# C09F5.1 (BRICHOS domain-containing protein C09F5.1) in Caenorhabditis elegans

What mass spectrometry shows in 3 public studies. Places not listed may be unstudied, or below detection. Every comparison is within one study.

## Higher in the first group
ufd-3 mutant vs wild type, in whole Caenorhabditis elegans worms: 2.3× (n=3)
adult day 12 vs adult day 2, both control RNAi, in whole adult Caenorhabditis elegans worms fed E. coli HT115: 1.7× (n=5)

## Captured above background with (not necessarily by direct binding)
ENDU-2::EGFP pull-down vs control pull-down, in anti-GFP immunoprecipitates from Caenorhabditis elegans animals: quantified only in ENDU-2 IP (n=2)